# Histone H3.2 (H3-I), Gallus gallus

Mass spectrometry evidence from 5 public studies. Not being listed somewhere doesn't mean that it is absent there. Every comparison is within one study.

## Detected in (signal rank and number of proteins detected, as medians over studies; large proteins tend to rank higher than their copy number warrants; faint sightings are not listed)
DT40 cells; #17 of 4100 (1 study)
embryonic fibroblasts; #220 of 2300 (1 study)
bursa of Fabricius (Gallus gallus with Reticuloendotheliosis virus); #1400 of 5600 (1 study)

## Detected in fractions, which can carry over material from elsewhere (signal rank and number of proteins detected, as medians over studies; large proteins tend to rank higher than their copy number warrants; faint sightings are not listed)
DT40 cells, chromatin; #3 of 4200 (1 study)
cultured cells, chromosome scaffold; #21 of 99 (1 study)

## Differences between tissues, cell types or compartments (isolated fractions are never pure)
migrasomes (collagen) vs cell body, in Gallus gallus embryo cells: 2× higher (n=3)
migrasomes (trypsin) vs cell body, in Gallus gallus embryo cells: 2.4× higher (n=2)